**Proteins in human sputum supernatant from non-tuberculous lung disease with low calprotectin**

Sputum from patients with suspected pulmonary tuberculosis was treated with a reducing and sodium hydroxide decontaminant, as is routine for mycobacterial culture. It was then centrifuged, and the soluble supernatant proteins were analysed. These patients tested negative for tuberculosis and had lung disease of other causes. They were chosen for having among the lowest sputum calprotectin, a neutrophil protein (the S100A8/S100A9 complex) used here as a marker of neutrophilic inflammation.

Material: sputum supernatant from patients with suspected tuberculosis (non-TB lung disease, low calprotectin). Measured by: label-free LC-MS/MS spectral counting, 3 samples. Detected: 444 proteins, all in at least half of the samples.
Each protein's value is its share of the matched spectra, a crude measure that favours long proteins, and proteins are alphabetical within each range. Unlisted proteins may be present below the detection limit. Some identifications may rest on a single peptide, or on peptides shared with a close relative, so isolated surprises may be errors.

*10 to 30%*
ALB
HBA1
HBB

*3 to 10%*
SERPINA1

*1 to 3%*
gene_or_accession	protein
A2M	Alpha-2-macroglobulin
AMY1A	Alpha-amylase 1A
APOA1	Apolipoprotein A-I
C3	Complement C3
CA1	Carbonic anhydrase 1
HIP000046082.1	
HIP000147131.1	
HP	Haptoglobin
IGHA1	Immunoglobulin heavy constant alpha 1
ORM1	Alpha-1-acid glycoprotein 1

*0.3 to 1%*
id	description
A1BG	Alpha-1B-glycoprotein
APOB	Apolipoprotein B-100
AZGP1	Zinc-alpha-2-glycoprotein
BPIFB1	BPI fold-containing family B member 1
C4B	Complement C4-B
CA2	Carbonic anhydrase 2
CAT	Catalase
CFH	Complement factor H
ENSP00000306361	
ENSP00000331514	
ENSP00000369654	
ENSP00000374777	
ENSP00000410815	
FGB	Fibrinogen beta chain
FGG	Fibrinogen gamma chain
FN1	Fibronectin
GC	Vitamin D-binding protein
HIP000046027.1	
HPX	Hemopexin
IGHG2	Immunoglobulin heavy constant gamma 2
IGHM	Immunoglobulin heavy constant mu
ITIH4	Inter-alpha-trypsin inhibitor heavy chain H4
LTF	Lactotransferrin
LYZ	Lysozyme C
MUC5B	Mucin-5B
ORM2	Alpha-1-acid glycoprotein 2
PRDX2	Peroxiredoxin-2
PRR4	Proline-rich protein 4
S100A9	Protein S100-A9
SERPINA3	Alpha-1-antichymotrypsin
SERPINC1	Antithrombin-III
SERPING1	Plasma protease C1 inhibitor

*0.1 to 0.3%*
gene_or_accession	name
AGT	Angiotensinogen
AHSG	Alpha-2-HS-glycoprotein
ANK1	Ankyrin-1
ANXA1	Annexin A1
APOA2	Apolipoprotein A-II
APOD	Apolipoprotein D
APOE	Apolipoprotein E
BLVRB	Flavin reductase (NADPH)
BPIFB2	BPI fold-containing family B member 2
C4BPA	C4b-binding protein alpha chain
C5	Complement C5
C9	Complement component C9
CALM2	Calmodulin-2
CLU	Clusterin
CST4	Cystatin-S
DMBT1	Scavenger receptor cysteine-rich domain-containing protein DMBT1
ENSP00000292901	
ENSP00000357129	
ENSP00000374855	
ENSP00000374993	
ENSP00000380899	
ENSP00000451752	
ENSP00000474363	
ENSP00000479637	
ENSP00000482961	
GAPDH	Glyceraldehyde-3-phosphate dehydrogenase
GSN	Gelsolin
HRG	Histidine-rich glycoprotein
HSP90AA1	Heat shock protein HSP 90-alpha
HSPA8	Heat shock cognate 71 kDa protein
IGHV3-21	Immunoglobulin heavy variable 3-21
IGKV1-5	Immunoglobulin kappa variable 1-5
IGKV3-20	Immunoglobulin kappa variable 3-20
IGKV3D-20	Immunoglobulin kappa variable 3D-20
IGKV4-1	Immunoglobulin kappa variable 4-1
IGLL5	Immunoglobulin lambda-like polypeptide 5
IGLV3-21	Immunoglobulin lambda variable 3-21
ITIH1	Inter-alpha-trypsin inhibitor heavy chain H1
ITIH2	Inter-alpha-trypsin inhibitor heavy chain H2
KRT1	Keratin, type II cytoskeletal 1
KRT10	Keratin, type I cytoskeletal 10
KRT13	Keratin, type I cytoskeletal 13
KRT19	Keratin, type I cytoskeletal 19
KRT4	Keratin, type II cytoskeletal 4
KRT8	Keratin, type II cytoskeletal 8
LCN1	Lipocalin-1
LEG1	Protein LEG1 homolog
LRG1	Leucine-rich alpha-2-glycoprotein
MUC5AC	Mucin-5AC
PIGR	Polymeric immunoglobulin receptor
PIP	Prolactin-inducible protein
PRDX6	Peroxiredoxin-6
RPS27A	Ubiquitin-ribosomal protein eS31 fusion protein
S100A8	Protein S100-A8
SAA2	Serum amyloid A-2 protein
SCGB1A1	Uteroglobin
SERPIND1	Heparin cofactor 2
SFTPB	Pulmonary surfactant-associated protein B
SLC4A1	Band 3 anion transport protein
TPI1	Triosephosphate isomerase
TTR	Transthyretin
TUBB4B	Tubulin beta-4B chain
VTN	Vitronectin

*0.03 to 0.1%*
id	description
ACTN1	Alpha-actinin-1
AFM	Afamin
AHSP	Alpha-hemoglobin-stabilizing protein
ALDH1A1	Aldehyde dehydrogenase 1A1
AMBP	Protein AMBP
ANXA2	Annexin A2
ANXA5	Annexin A5
APCS	Serum amyloid P-component
APOA4	Apolipoprotein A-IV
APOC1	Apolipoprotein C-I
APOC2	Apolipoprotein C-II
APOC3	Apolipoprotein C-III
APOH	Beta-2-glycoprotein 1
BPGM	Bisphosphoglycerate mutase
BPIFA1	BPI fold-containing family A member 1
BPIFA2	BPI fold-containing family A member 2
C1QC	Complement C1q subcomponent subunit C
C1S	Complement C1s subcomponent
C6	Complement component C6
C7	Complement component C7
C8B	Complement component C8 beta chain
CA6	Carbonic anhydrase 6
CAPS	Calcyphosin
CFL1	Cofilin-1
CRP	C-reactive protein
CSTB	Cystatin-B
DMTN	Dematin
EEF1A1	Elongation factor 1-alpha 1
EIF5A	Eukaryotic translation initiation factor 5A-1
ELANE	Neutrophil elastase
ENO1	Alpha-enolase
ENSP00000265023	
ENSP00000300215	
ENSP00000336927	
ENSP00000362271	
ENSP00000378131	
ENSP00000392541	
ENSP00000413922	
ENSP00000426179	
ENSP00000427594	
ENSP00000438615	
ENSP00000452780	
ENSP00000455736	
ENSP00000479032	
ENSP00000481056	
ENSP00000485552	
ENSP00000487655	
EPB41	Protein 4.1
EZR	Ezrin
F2	Prothrombin
GSTO1	Glutathione S-transferase omega-1
GSTP1	Glutathione S-transferase P
H2AC18	Histone H2A type 2-A
H2BC18	Histone H2B type 2-F
H4C1	Histone H4
HBE1	Hemoglobin subunit epsilon
HSPA1A	Heat shock 70 kDa protein 1A
HSPB1	Heat shock protein beta-1
IGHA2	Immunoglobulin heavy constant alpha 2
IGHG1	Immunoglobulin heavy constant gamma 1
IGHG4	Immunoglobulin heavy constant gamma 4
IGHV1-18	Immunoglobulin heavy variable 1-18
IGHV1-69	Immunoglobulin heavy variable 1-69
IGHV3-33	Immunoglobulin heavy variable 3-33
IGHV3-7	Immunoglobulin heavy variable 3-7
IGHV5-51	Immunoglobulin heavy variable 5-51
IGKV1-27	Immunoglobulin kappa variable 1-27
IGKV1-6	Immunoglobulin kappa variable 1-6
IGKV2-28	Immunoglobulin kappa variable 2-28
IGKV2D-29	Immunoglobulin kappa variable 2D-29
IGKV3-11	Immunoglobulin kappa variable 3-11
IGKV3-15	Immunoglobulin kappa variable 3-15
IGLC2	Immunoglobulin lambda constant 2
IGLV1-47	Immunoglobulin lambda variable 1-47
IGLV1-51	Immunoglobulin lambda variable 1-51
IGLV3-19	Immunoglobulin lambda variable 3-19
IGLV3-25	Immunoglobulin lambda variable 3-25
JCHAIN	Immunoglobulin J chain
KNG1	Kininogen-1
KRT2	Keratin, type II cytoskeletal 2 epidermal
KRT5	Keratin, type II cytoskeletal 5
KRT6A	Keratin, type II cytoskeletal 6A
KRT6B	Keratin, type II cytoskeletal 6B
KRT9	Keratin, type I cytoskeletal 9
LCN2	Neutrophil gelatinase-associated lipocalin
LCP1	Plastin-2
LDHA	L-lactate dehydrogenase A chain
LDHB	L-lactate dehydrogenase B chain
LGALS3	Galectin-3
LGALS3BP	Galectin-3-binding protein
LUM	Lumican
MPO	Myeloperoxidase
MYH9	Myosin-9
PEBP1	Phosphatidylethanolamine-binding protein 1
PFN1	Profilin-1
PGK1	Phosphoglycerate kinase 1
PLG	Plasminogen
PLTP	Phospholipid transfer protein
PNP	Purine nucleoside phosphorylase
PON1	Serum paraoxonase/arylesterase 1
PPIA	Peptidyl-prolyl cis-trans isomerase A
PRDX1	Peroxiredoxin-1
PRDX5	Peroxiredoxin-5, mitochondrial
PSME1	Proteasome activator complex subunit 1
RAN	GTP-binding nuclear protein Ran
S100A11	Protein S100-A11
S100A4	Protein S100-A4
S100A6	Protein S100-A6
SELENBP1	Methanethiol oxidase
SERPINA6	Corticosteroid-binding globulin
SERPINB1	Leukocyte elastase inhibitor
SERPINB3	Serpin B3
SERPINF1	Pigment epithelium-derived factor
SFTPA1	Pulmonary surfactant-associated protein A1
SLPI	Antileukoproteinase
SMR3B	Submaxillary gland androgen-regulated protein 3B
SNCA	Alpha-synuclein
STIP1	Stress-induced-phosphoprotein 1
TAGLN2	Transgelin-2
TALDO1	Transaldolase
TF	Serotransferrin
TKT	Transketolase
TPM3	Tropomyosin alpha-3 chain
TPPP3	Tubulin polymerization-promoting protein family member 3
TUBA1A	Tubulin alpha-1A chain
TUBA1B	Tubulin alpha-1B chain
TXN	Thioredoxin
VCP	Transitional endoplasmic reticulum ATPase
VIM	Vimentin
YWHAB	14-3-3 protein beta/alpha
YWHAE	14-3-3 protein epsilon
YWHAZ	14-3-3 protein zeta/delta
ZG16B	Pancreatic adenocarcinoma up-regulated factor

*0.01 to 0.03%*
id	protein
AGR2	Anterior gradient protein 2 homolog
ALAD	Delta-aminolevulinic acid dehydratase
APOL1	Apolipoprotein L1
C1QA	Complement C1q subcomponent subunit A
C8A	Complement component C8 alpha chain
CAP1	Adenylyl cyclase-associated protein 1
CCT4	T-complex protein 1 subunit delta
CCT6A	T-complex protein 1 subunit zeta
CLIC1	Chloride intracellular channel protein 1
CLTC	Clathrin heavy chain 1
COL1A1	Collagen alpha-1(I) chain
CPN2	Carboxypeptidase N subunit 2
CST1	Cystatin-SN
CST2	Cystatin-SA
CST3	Cystatin-C
CSTA	Cystatin-A
CYB5A	Cytochrome b5
DDT	D-dopachrome decarboxylase
ENSP00000224181	
ENSP00000300933	
ENSP00000360007	
ENSP00000376889	
ENSP00000405573	
ENSP00000418923	
ENSP00000423689	
ENSP00000426629	
ENSP00000430543	
ENSP00000433542	
ENSP00000447278	
ENSP00000451119	
ENSP00000466358	
ENSP00000474284	
ENSP00000478870	
ENSP00000480035	
ENSP00000481152	
ENSP00000488753	
FABP5	Fatty acid-binding protein 5
FCN3	Ficolin-3
GDI2	Rab GDP dissociation inhibitor beta
GLO1	Lactoylglutathione lyase
GOLM1	Golgi membrane protein 1
GPX3	Glutathione peroxidase 3
H1-2	Histone H1.2
H1-3	Histone H1.3
H1-4	Histone H1.4
H1-5	Histone H1.5
H2BC21	Histone H2B type 2-E
HEBP1	Heme-binding protein 1
HNRNPA2B1	Heterogeneous nuclear ribonucleoproteins A2/B1
HPR	Haptoglobin-related protein
HPRT1	Hypoxanthine-guanine phosphoribosyltransferase
HSP90AB1	Heat shock protein HSP 90-beta
HSP90B1	Endoplasmin
HSPA1L	Heat shock 70 kDa protein 1-like
HSPA5	Endoplasmic reticulum chaperone BiP
IGHV3-23	Immunoglobulin heavy variable 3-23
IGHV3-38	Probable non-functional immunoglobulin heavy variable 3-38
IGHV3-53	Immunoglobulin heavy variable 3-53
IGHV3-66	Immunoglobulin heavy variable 3-66
IGHV4-34	Immunoglobulin heavy variable 4-34
IGHV4-39	Immunoglobulin heavy variable 4-39
IGHV7-4-1	Immunoglobulin heavy variable 7-4-1
IGKV3D-7	Immunoglobulin kappa variable 3D-7
IGLV2-11	Immunoglobulin lambda variable 2-11
IGLV3-10	Immunoglobulin lambda variable 3-10
IGLV3-27	Immunoglobulin lambda variable 3-27
IGLV3-9	Immunoglobulin lambda variable 3-9
IGLV9-49	Immunoglobulin lambda variable 9-49
KRT14	Keratin, type I cytoskeletal 14
KRT7	Keratin, type II cytoskeletal 7
KRT83	Keratin, type II cuticular Hb3
LACRT	Extracellular glycoprotein lacritin
LBP	Lipopolysaccharide-binding protein
MDH1	Malate dehydrogenase, cytoplasmic
MSN	Moesin
NME1	Nucleoside diphosphate kinase A
NSFL1C	NSFL1 cofactor p47
P4HB	Protein disulfide-isomerase
PA2G4	Proliferation-associated protein 2G4
PARK7	Parkinson disease protein 7
PDIA3	Protein disulfide-isomerase A3
PGAM2	Phosphoglycerate mutase 2
PGD	6-phosphogluconate dehydrogenase, decarboxylating
PGLYRP2	N-acetylmuramoyl-L-alanine amidase
PROS1	Vitamin K-dependent protein S
PRTN3	Myeloblastin
QSOX1	Sulfhydryl oxidase 1
S100A12	Protein S100-A12
S100P	Protein S100-P
SAA1	Serum amyloid A-1 protein
SCGB3A1	Secretoglobin family 3A member 1
SERPINA7	Thyroxine-binding globulin
SH3BGRL	Adapter SH3BGRL
SH3BGRL3	SH3 domain-binding glutamic acid-rich-like protein 3
SLC2A1	Solute carrier family 2, facilitated glucose transporter member 1
SOD1	Superoxide dismutase [Cu-Zn]
SRI	Sorcin
ST13	Hsc70-interacting protein
STOM	Stomatin
SUPT6H	Transcription elongation factor SPT6
TASOR2	Protein TASOR 2
TCN1	Transcobalamin-1
TCP1	T-complex protein 1 subunit alpha
TPM1	Tropomyosin alpha-1 chain
UBE2N	Ubiquitin-conjugating enzyme E2 N
YWHAG	14-3-3 protein gamma

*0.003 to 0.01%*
gene_or_accession	protein
ACP1	Low molecular weight phosphotyrosine protein phosphatase
ADD2	Beta-adducin
AHNAK	Neuroblast differentiation-associated protein AHNAK
ALDH3B1	Aldehyde dehydrogenase family 3 member B1
ARHGDIA	Rho GDP-dissociation inhibitor 1
ARHGDIB	Rho GDP-dissociation inhibitor 2
ATRN	Attractin
BASP1	Brain acid soluble protein 1
C1RL	Complement C1r subcomponent-like protein
CAPNS1	Calpain small subunit 1
CCT2	T-complex protein 1 subunit beta
CD14	Monocyte differentiation antigen CD14
CDC42	Cell division control protein 42 homolog
CFHR1	Complement factor H-related protein 1
CORO1A	Coronin-1A
CTSC	Dipeptidyl peptidase 1
CTSG	Cathepsin G
DEFA1	Neutrophil defensin 1
EEF2	Elongation factor 2
ENSP00000278715	
ENSP00000340554	
ENSP00000369602	
ENSP00000371324	
ENSP00000374859	
ENSP00000374998	
ENSP00000384695	
ENSP00000386756	
ENSP00000393810	
ENSP00000421027	
ENSP00000421907	
ENSP00000430737	
ENSP00000434685	
ENSP00000454966	
ENSP00000455355	
ENSP00000455744	
ENSP00000486977	
ENSP00000490911	
FTH1	Ferritin heavy chain
G6PD	Glucose-6-phosphate 1-dehydrogenase
H3-7	Histone H3-7
HBZ	Hemoglobin subunit zeta
HEBP2	Heme-binding protein 2
HIP000257735.1	
HNRNPD	Heterogeneous nuclear ribonucleoprotein D0
HNRNPK	Heterogeneous nuclear ribonucleoprotein K
HSPD1	60 kDa heat shock protein, mitochondrial
IGFALS	Insulin-like growth factor-binding protein complex acid labile subunit
IGHV2-70D	Immunoglobulin heavy variable 2-70D
IGHV3-15	Immunoglobulin heavy variable 3-15
IGHV3-30	Immunoglobulin heavy variable 3-30
IGHV3-48	Immunoglobulin heavy variable 3-48
IGHV3-49	Immunoglobulin heavy variable 3-49
IGHV3-64D	Immunoglobulin heavy variable 3-64D
IGHV3-74	Immunoglobulin heavy variable 3-74
IGKV1-12	Immunoglobulin kappa variable 1-12
IGKV2-24	Immunoglobulin kappa variable 2-24
IGKV2-30	Immunoglobulin kappa variable 2-30
IGLV6-57	Immunoglobulin lambda variable 6-57
KRT17	Keratin, type I cytoskeletal 17
LASP1	LIM and SH3 domain protein 1
LPA	Apolipoprotein(a)
LPO	Lactoperoxidase
LXN	Latexin
MPP1	55 kDa erythrocyte membrane protein
MYH11	Myosin-11
MYL6	Myosin light polypeptide 6
NAT10	RNA cytidine acetyltransferase
NUCB1	Nucleobindin-1
PPIB	Peptidyl-prolyl cis-trans isomerase B
PPL	Periplakin
PSAP	Prosaposin
PSMA1	Proteasome subunit alpha type-1
PSMA5	Proteasome subunit alpha type-5
PSME2	Proteasome activator complex subunit 2
PZP	Pregnancy zone protein
RBP4	Retinol-binding protein 4
SELENOP	Selenoprotein P
SERPINA4	Kallistatin
SKP1	S-phase kinase-associated protein 1
SLC44A4	Choline transporter-like protein 4
TLN1	Talin-1
TUBA3E	Tubulin alpha-3E chain
TUBB	Tubulin beta chain
UBE2V1	Ubiquitin-conjugating enzyme E2 variant 1
YWHAH	14-3-3 protein eta
YWHAQ	14-3-3 protein theta

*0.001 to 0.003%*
id	name
CALML3	Calmodulin-like protein 3
CAVIN4	Caveolae-associated protein 4
CD44	CD44 antigen
ENSP00000338095	
ENSP00000427773	
ENSP00000450561	
HNRNPA1	Heterogeneous nuclear ribonucleoprotein A1
IGHV1-46	Immunoglobulin heavy variable 1-46
PSMA8	Proteasome subunit alpha-type 8
SFN	14-3-3 protein sigma

Hemoglobin chains and plasma proteins such as albumin, alpha-1-antitrypsin, complement C3 and haptoglobin lead the list, so blood and plasma exudate make up much of what is measured. Airway secretory proteins (BPIFB1, MUC5B, PIGR, surfactant protein B) and salivary proteins (amylase, PRR4) point to a mix of lower-airway and oral material. Several abundant rows are identified only by database accession, and the strong alkaline treatment may have altered some proteins.